== Actin-1 (SAC1), Glycine max [P02581] ==

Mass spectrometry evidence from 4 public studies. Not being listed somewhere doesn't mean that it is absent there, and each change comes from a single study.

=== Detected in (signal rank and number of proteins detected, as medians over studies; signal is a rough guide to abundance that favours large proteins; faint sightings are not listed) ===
- leaf	#680 of 7200 (1 study)
- leaf (Glycine max with Tetranychus urticae)	#500 of 840 (1 study)
- miso (microbial community with Glycine max)	#740 of 1200 (1 study)
- seed	#1700 of 3500 (1 study)